Triticum aestivum ECR-A Enoyl-CoA reductase-A

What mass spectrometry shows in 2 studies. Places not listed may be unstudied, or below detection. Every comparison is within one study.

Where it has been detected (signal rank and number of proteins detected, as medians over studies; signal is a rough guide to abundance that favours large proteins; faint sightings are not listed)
- leaf — no. 1300 of 4100 (1 study)
- root — no. 2000 of 6100 (1 study)

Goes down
- drought (20% PEG-6000, 8 days) vs control [leaves of hydroponically grown wheat seedlings (cultivar Leningradskaya 6)]: 1.8x (n=3)